== Arabidopsis thaliana CDP-diacylglycerol--glycerol-3-phosphate 3-phosphatidyltransferase 1, chloroplastic/mitochondrial (PGPS1) ==

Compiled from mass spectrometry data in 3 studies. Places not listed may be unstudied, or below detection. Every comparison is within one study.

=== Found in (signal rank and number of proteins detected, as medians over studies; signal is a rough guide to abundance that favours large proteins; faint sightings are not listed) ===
* seed  #4100 of 7800 (1 study)

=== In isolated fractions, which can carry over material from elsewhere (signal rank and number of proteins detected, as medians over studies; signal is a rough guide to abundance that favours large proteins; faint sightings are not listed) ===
* seed, polysomes  #1700 of 6400 (1 study)

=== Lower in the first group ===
* nitrogen starvation vs control with nitrogen, in atg5 knockout — Arabidopsis thaliana plants — 1.8× (n=4)